## PBANKA_1320900 (thioredoxin 1, putative), Plasmodium berghei

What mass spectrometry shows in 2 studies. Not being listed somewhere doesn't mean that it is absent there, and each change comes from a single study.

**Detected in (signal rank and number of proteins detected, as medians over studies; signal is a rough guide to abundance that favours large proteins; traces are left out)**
zygotes | #76 of 1200 (1 study)
salivary gland (Anopheles gambiae with Plasmodium berghei) | #930 of 3000 (1 study)

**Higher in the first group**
Plasmodium berghei infection vs uninfected, in salivary glands of adult female Anopheles gambiae mosquitoes: quantified only in P. berghei infected (n=3)